PP_0897 (Fumarate hydratase, class I) in Pseudomonas putida

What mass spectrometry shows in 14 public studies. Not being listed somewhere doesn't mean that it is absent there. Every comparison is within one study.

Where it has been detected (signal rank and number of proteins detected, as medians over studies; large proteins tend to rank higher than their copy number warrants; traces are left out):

cultured cells; #120 of 2000 (14 studies, middle half 110 to 160)

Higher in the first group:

gacA deletion vs parent strain — engineered Pseudomonas putida KT2440 strain 2162 cells — 1.8× (n=4)
glucose with acetate vs glucose alone — Pseudomonas putida KT2440 wild-type strain cultures — 1.7× (n=3)
CRISPRi PP_0751+PP_4192 vs control strain — Pseudomonas putida KT2440 CRISPRi strains engineered for isoprenol production — 1.5× (n=3)
acetate vs glucose as sole carbon source — rhamnolipid-producing Pseudomonas putida JAG1 (KT2440 derivative) cells grown in M9 mineral medium — 2× (n=5)